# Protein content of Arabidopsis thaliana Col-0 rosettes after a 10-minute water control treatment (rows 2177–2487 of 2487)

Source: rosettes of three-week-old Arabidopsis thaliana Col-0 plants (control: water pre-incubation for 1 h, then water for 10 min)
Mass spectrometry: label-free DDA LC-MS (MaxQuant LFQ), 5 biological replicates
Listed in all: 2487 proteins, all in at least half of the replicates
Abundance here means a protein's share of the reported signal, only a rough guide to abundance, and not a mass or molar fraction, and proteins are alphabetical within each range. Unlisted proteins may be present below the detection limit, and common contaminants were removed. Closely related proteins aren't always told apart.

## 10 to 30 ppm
AAE13, Malonate--CoA ligase
AAO2, Indole-3-acetaldehyde oxidase
ACH2, Acyl-CoA hydrolase 2
ACP3, Acyl carrier protein 3, chloroplastic
AKR2B, Ankyrin repeat domain-containing protein 2B
APF2, Aspartyl protease family protein 2
APK2, Adenylyl-sulfate kinase 2, chloroplastic
ARD2, Acireductone dioxygenase 2
ARL8A/ARL8B, ADP-ribosylation factor-like protein 8a
ASB2, Anthranilate synthase beta subunit 2, chloroplastic
At1g02080, Uncharacterized protein At1g02080
At1g03030, (thale cress) hypothetical protein
At1g03900, Uncharacterized protein At1g03900
At1g11360, UspA domain-containing protein
At1g14710, (thale cress) hypothetical protein
AT1G15470, XPO1-Interacting WD40 protein 1
AT1G19740.1, Lon domain-containing protein 1
At1g21770, Acyl-CoA N-acyltransferases (NAT) superfamily protein
At1g23440, (thale cress) hypothetical protein
At1g26761, Arabinanase/levansucrase/invertase
At1g27030, 2-oxoadipate dioxygenase/decarboxylase
At1g30630, Coatomer subunit epsilon-1
At1g30910, MOSC domain-containing protein
At1g32160, At1g32160/F3C3_6
AT1G33330.3
At1g33811, GDSL esterase/lipase At1g33811
At1g43560, Thioredoxin Y2, chloroplastic
At1g48570, RanBP2-type domain-containing protein
At1g53120, RNA-binding S4 domain-containing protein
AT1G55140.1
At1g55450, S-adenosyl-L-methionine-dependent methyltransferases superfamily protein
At1g59960, NADP-dependent oxidoreductase domain-containing protein
At1g63610, Uncharacterized protein
At1g65220, W2 domain-containing protein
At1g72640, At1g72640
At2g01755, DUF7734 domain-containing protein
At2g13440, Glucose-inhibited division family A protein
At2g25800, (thale cress) hypothetical protein
At2g26780, ARM repeat superfamily protein
At2g30620, Histone H1.2
At2g30930, Expressed protein
AT2G31060, EMBRYO DEFECTIVE 2785
At2g32240, PAMP-INDUCED COILED COIL
At2g33410, RNA-binding glycine-rich protein D2
At2g35810, Ureidoglycolate hydrolase
At3g01590, glucose-6-phosphate 1-epimerase
At3g01920, Threonylcarbamoyl-AMP synthase
At3g01980, NAD(P)-binding Rossmann-fold superfamily protein
AT3G04710, tetratricopeptide repeat 10
At3g05180, GDSL esterase/lipase At3g05180
At3g07640, (thale cress) hypothetical protein
At3g08960, ARM repeat superfamily protein
At3g12130, Zinc finger CCCH domain-containing protein 36
At3g15180, ARM repeat superfamily protein
At3g15260, Probable protein phosphatase 2C 39
At3g15410, Leucine-rich repeat (LRR) family protein
At3g16220, Uncharacterized protein At3g16220
At3g19990, Uncharacterized protein At3g19990
At3g21360, Clavaminate synthase-like protein At3g21360
AT3G22120, cell wall-plasma membrane linker protein
AT3G23570.3
At3g25150, AT3g25150/MJL12_9
At3g26380, Alpha-galactosidase
At3g46630, Uncharacterized protein
At3g50520, Phosphoglycerate mutase-like protein 4
At3g55430, glucan endo-1,3-beta-D-glucosidase
At3g60810, (thale cress) hypothetical protein
At4g02340, soluble epoxide hydrolase
At4g09520, Uncharacterized protein AT4g09520
At4g12830, AT4g12830/T20K18_180
AT4G17100.2
At4g17260, L-lactate dehydrogenase
At4g22410, Uncharacterized protein AT4g22410
At4g23730, glucose-6-phosphate 1-epimerase
At4g24930, Thylakoid lumenal 17.9 kDa protein, chloroplastic
At4g26910, Dihydrolipoyllysine-residue succinyltransferase component of 2-oxoglutarate dehydrogenase complex 2, mitochondrial
AT4G29260.1, Vegetative Storage Protein 3
At4g29490, Xaa-Pro dipeptidase
At4g38890, tRNA-dihydrouridine(47) synthase [NAD(P)(+)]-like
At5g03430, FAD synthase
At5g04440, (thale cress) hypothetical protein
At5g04885, Uncharacterized protein At5g04885
At5g15810, tRNA (guanine(26)-N(2))-dimethyltransferase 1
At5g16590, Probable inactive receptor kinase At5g16590
At5g18230, Uncharacterized protein At5g18230
At5g18400, Anamorsin homolog
At5g23250, Succinate--CoA ligase [ADP-forming] subunit alpha-2, mitochondrial
At5g24260, At5g24260
At5g42470, BRISC and BRCA1-A complex member 2
At5g44600, S-adenosyl-L-methionine-dependent methyltransferases superfamily protein
At5g44730, (thale cress) hypothetical protein
AT5G47860.1
At5g48440, FAD-dependent oxidoreductase domain-containing protein 1
AT5G50680, SUMO activating enzyme 1B, ARABIDOPSIS THALIANA SUMO ACTIVATING ENZYME 1B
At5g51880, Fe2OG dioxygenase domain-containing protein
At5g57460, TPLATE complex muniscin-like
At5g58200, Phosphoesterase
At5g58410, E3 ubiquitin-protein ligase listerin
At5g61970, Signal recognition particle subunit SRP68
ATG3, Autophagy-related protein 3
BCE2, Lipoamide acyltransferase component of branched-chain alpha-keto acid dehydrogenase complex, mitochondrial
BETAA-AD, Beta-adaptin-like protein A
BETAB-AD, Beta-adaptin-like protein B
BG2, Glucan endo-1,3-beta-glucosidase, acidic isoform
BGLU16, Beta-glucosidase 16
BGLU44, Beta-glucosidase 44
CEQORH, Chloroplast envelope quinone oxidoreductase homolog
CFIS2, Pre-mRNA cleavage factor Im 25 kDa subunit 2
CLASP, CLIP-associated protein
COI1, Coronatine-insensitive protein 1
CPK9, Calcium-dependent protein kinase 9
CRY1, Cryptochrome-1
CSN1, COP9 signalosome complex subunit 1
CSP4, Cold shock domain-containing protein 4
CUL1, Cullin-1
CWINV1, Beta-fructofuranosidase, insoluble isoenzyme CWINV1
CYP97A3, Protein LUTEIN DEFICIENT 5, chloroplastic
CYP97C1, Carotene epsilon-monooxygenase, chloroplastic
DAPB2, 4-hydroxy-tetrahydrodipicolinate reductase 2, chloroplastic
DIR6, Dirigent protein 6
DRP2A, Dynamin-2A
DUT, Deoxyuridine 5'-triphosphate nucleotidohydrolase
EDS1, Protein EDS1
EIF2A, Eukaryotic translation initiation factor 2 subunit alpha
EMB1467, NADH dehydrogenase [ubiquinone] iron-sulfur protein 1, mitochondrial
FIP37, FKBP12-interacting protein of 37 kDa
FKBP17-1, Peptidyl-prolyl cis-trans isomerase FKBP17-1, chloroplastic
FKBP20-2, Peptidyl-prolyl cis-trans isomerase FKBP20-2, chloroplastic
FLK, Flowering locus K homology domain
FSD2, Superoxide dismutase [Fe] 2, chloroplastic
FSD3, Superoxide dismutase [Fe] 3, chloroplastic
FTSH2/FTSH8, ATP-dependent zinc metalloprotease FTSH 2, chloroplastic
GEK1, D-aminoacyl-tRNA deacylase
GET3A, ATPase GET3A
GH3.15, Indole-3-acetic acid-amido synthetase GH3.15
GLO3/GLO4, Peroxisomal (S)-2-hydroxyacid oxidase GLO3
GPP1, (DL)-glycerol-3-phosphatase 1, mitochondrial
GSTU16, Glutathione S-transferase U16
GSTZ1, Glutathione S-transferase Z1
HISN5B, Imidazoleglycerol-phosphate dehydratase 2, chloroplastic
IPK2a, Inositol polyphosphate multikinase alpha
IVD, Isovaleryl-CoA dehydrogenase, mitochondrial
JAL34, Jacalin-related lectin 34
KDSA2, 2-dehydro-3-deoxyphosphooctonate aldolase 2
LACS3, Long chain acyl-CoA synthetase 3
LACS6, Long chain acyl-CoA synthetase 6, peroxisomal
LHCB3, Chlorophyll a-b binding protein 3, chloroplastic
LOX1, Linoleate 9S-lipoxygenase 1
LSM2, Sm-like protein LSM2
MEFG2, Elongation factor G-2, mitochondrial
MitHPPK/DHPS, Folate synthesis bifunctional protein, mitochondrial
MPK8, Mitogen-activated protein kinase 8
MTV1, Protein MODIFIED TRANSPORT TO THE VACUOLE 1
NCBP, Eukaryotic translation initiation factor NCBP
ndhJ, NAD(P)H-quinone oxidoreductase subunit J, chloroplastic
NFYB3/NFYB2, Nuclear transcription factor Y subunit B-3
NIA1, Nitrate reductase [NADH] 1
NLP2, Deaminated glutathione amidase, chloroplastic/cytosolic
NOA1, NO-associated protein 1, chloroplastic/mitochondrial
NUDT14, Nudix hydrolase 14, chloroplastic
NUDT23, Nudix hydrolase 23, chloroplastic
NUP1, Nuclear pore complex protein NUP1
PAP10, Probable plastid-lipid-associated protein 10, chloroplastic
PDIL1-6, Protein disulfide isomerase-like 1-6
PER42, Peroxidase 42
PFK6, ATP-dependent 6-phosphofructokinase 6
PME44, Probable pectinesterase/pectinesterase inhibitor 44
PMK, Phosphomevalonate kinase, peroxisomal
PNG1, Peptide-N(4)-(N-acetyl-beta-glucosaminyl)asparagine amidase
PP2AB1, Serine/threonine protein phosphatase 2A 55 kDa regulatory subunit B alpha isoform
PREP2, Presequence protease 2, chloroplastic/mitochondrial
PTAC14, Protein PLASTID TRANSCRIPTIONALLY ACTIVE 14
PTAC5, Protein disulfide isomerase pTAC5, chloroplastic
PYD2, Dihydropyrimidinase
RABD2A, Ras-related protein RABD2a
RANGAP1, RAN GTPase-activating protein 1
RBG2, Glycine-rich RNA-binding protein 2, mitochondrial
RBP47B, Polyadenylate-binding protein RBP47B
RH37, DEAD-box ATP-dependent RNA helicase 37
RIN1, RuvB-like protein 1
RNJ, Ribonuclease J
RPL12A, Large ribosomal subunit protein uL11z
RPP1C, Large ribosomal subunit protein P1y
S-ACP-DES6, Stearoyl-[acyl-carrier-protein] 9-desaturase 6, chloroplastic
SAD2, Importin beta-like SAD2
SAE1A, SUMO-activating enzyme subunit 1A
SAE2, SUMO-activating enzyme subunit 2
SAT3, Serine acetyltransferase 3, mitochondrial
SBT3.13, Subtilisin-like protease SBT3.13
SDH2-1/SDH2-2, Succinate dehydrogenase [ubiquinone] iron-sulfur subunit 1, mitochondrial
SF1, Splicing factor-like protein 1
SPP3B, Probable sucrose-phosphatase 3b
SRC2, Protein SRC2 homolog
SRK2D/SRK2I, Serine/threonine-protein kinase SRK2D
SRP14, Signal recognition particle 14 kDa protein
TFCB, Tubulin-folding cofactor B
TFIIS, Transcription elongation factor TFIIS
TH2, Bifunctional TH2 protein, mitochondrial
TIF4A-3, Eukaryotic initiation factor 4A-3
TPK1, Thiamine pyrophosphokinase 1
TPR1, Topless-related protein 1
UBA2, Ubiquitin-activating enzyme E1 2
UBA2C, UBP1-associated protein 2C
UGE1, Bifunctional UDP-glucose 4-epimerase and UDP-xylose 4-epimerase 1
UGT74F2, UDP-glycosyltransferase 74F2
UGT76C2, UDP-glycosyltransferase 76C2
UGT84A2, UDP-glycosyltransferase 84A2
UPF1, Regulator of nonsense transcripts 1 homolog
UREG, Urease accessory protein G
UROS, Uroporphyrinogen-III synthase, chloroplastic
VAC14, Protein VAC14 homolog
VHA-a3, V-type proton ATPase subunit a3
VPS29, Vacuolar protein sorting-associated protein 29
VPS35C, Vacuolar protein sorting-associated protein 35C
VPS54, Vacuolar protein sorting-associated protein 54, chloroplastic
VTE1, Tocopherol cyclase, chloroplastic
WEB1, Protein WEAK CHLOROPLAST MOVEMENT UNDER BLUE LIGHT 1
XTH24, Xyloglucan endotransglucosylase/hydrolase protein 24
YKT61, VAMP-like protein YKT61

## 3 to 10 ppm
ADT1, Arogenate dehydratase/prephenate dehydratase 1, chloroplastic
AHP3, Histidine-containing phosphotransfer protein 3
AL2, PHD finger protein ALFIN-LIKE 2
At1g02335, Germin-like protein subfamily 2 member 2
AT1G04130.1, tetratricopeptide repeat 2
At1g13190, F3F19.21 protein
At1g25420, Uncharacterized protein At1g25420
At1g26170, ARM repeat superfamily protein
At1g27530, Ubiquitin-fold modifier-conjugating enzyme 1
At1g48610, Putative DNA-binding protein At1g48610
At1g56700, Peptidase C15, pyroglutamyl peptidase I-like protein
At1g62600, Flavin-containing monooxygenase FMO GS-OX-like 4
At1g65560, Zinc-binding dehydrogenase family protein
At1g71790, F-actin-capping protein subunit beta
At2g01600, Putative clathrin assembly protein At2g01600
At2g25670, (thale cress) hypothetical protein
At2g32500, At2g32500
At2g34310, Uncharacterized protein
At2g47090, RING-type E3 ubiquitin transferase
At3g02710, ARM repeat superfamily protein
AT3G06670.1, PLATINUM SENSITIVE 2 LIKE, Suppressor of MEK 1
At3g13160, Small ribosomal subunit protein mS79 (rPPR3b)
At3g60910, S-adenosyl-L-methionine-dependent methyltransferases superfamily protein
At3g61200, Thioesterase domain-containing protein
At4g27640, importin-beta 4
AT4G38810.2, CALCIUM SENSOR
AT4G39040.2, CRM family member subfamily 4
At5g14460, tRNA pseudouridine(55) synthase
At5g19150, ATP-dependent (S)-NAD(P)H-hydrate dehydratase
At5g27970, ARM repeat superfamily protein
At5g39590, oxidation resistance 5
At5g42100, Glucan endo-1,3-beta-glucosidase 10
At5g45510, Probable disease resistance protein At5g45510
At5g64270, Nuclear protein-like
AT5G65400.1
AUXI1/At4g12770, Auxilin-related protein 1
B''ALPHA, Serine/threonine protein phosphatase 2A regulatory subunit B''alpha
B'ETA, Serine/threonine protein phosphatase 2A 59 kDa regulatory subunit B' eta isoform
BIG, Auxin transport protein BIG
CID4, Polyadenylate-binding protein-interacting protein 4
CRSP, CO(2)-response secreted protease
CSN2, COP9 signalosome complex subunit 2
CSN3, COP9 signalosome complex subunit 3
CSY3, Citrate synthase 3, peroxisomal
DBR1, Lariat debranching enzyme
DRP1C, Phragmoplastin DRP1C
DRP3B, Dynamin-related protein 3B
FKBP16-1, Peptidyl-prolyl cis-trans isomerase FKBP16-1, chloroplastic
FMOGS-OX1, Flavin-containing monooxygenase FMO GS-OX1
FOLB1, Dihydroneopterin aldolase 1
FPA, Flowering time control protein FPA
GAMMA-ADR, AP-1 complex subunit gamma-1
GRH1, GRR1-like protein 1
HDA5, Histone deacetylase 5
HDT1, Histone deacetylase HDT1
HMGB5, High mobility group B protein 5
JAR1, Jasmonoyl--L-amino acid synthetase JAR1
KEA2, K(+) efflux antiporter 2, chloroplastic
KIN13B, Kinesin-like protein KIN-13B
LARP1C, La-related protein 1C
LIG1, DNA ligase 1
MAP65-2, 65-kDa microtubule-associated protein 2
MAPDA, N6-mAMP deaminase
MOCS3, Adenylyltransferase and sulfurtransferase MOCS3
NAPRT1, Nicotinate phosphoribosyltransferase 1
NUDT15, Nudix hydrolase 15, mitochondrial
PAE9, Pectin acetylesterase 9
PDS5A, Sister chromatid cohesion protein PDS5 homolog A
PEX19-2, Peroxisome biogenesis protein 19-2
PLR1, Pyridoxal reductase, chloroplastic
PPCS1, Phosphopantothenate--cysteine ligase 1
PRP8A, Pre-mRNA-processing-splicing factor 8A
PUB13, U-box domain-containing protein 13
RPA2A, Replication protein A 32 kDa subunit A
RPI1, Probable ribose-5-phosphate isomerase 1
RPN13, 26S proteasome regulatory subunit RPN13
SAT5, Serine acetyltransferase 5
SBT1.5, Subtilisin-like protease SBT1.5
SCPL11, Serine carboxypeptidase-like 11
SCYL2B/SCYL2A, SCY1-like protein 2 B
SKIP16, F-box protein SKIP16
TIP2-1, Aquaporin TIP2-1
TOL2, TOM1-like protein 2
TPLATE, Protein TPLATE
UAH, Ureidoglycolate hydrolase
UPL2, E3 ubiquitin-protein ligase UPL2
VPS53, Vacuolar protein sorting-associated protein 53 A

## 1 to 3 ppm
AT1G30540, GlcNAc kinase
At4g18905, Transducin/WD40 repeat-like superfamily protein
At5g35200, Putative clathrin assembly protein At5g35200
LON2, Lon protease homolog 2, peroxisomal
TOL6, TOM1-like protein 6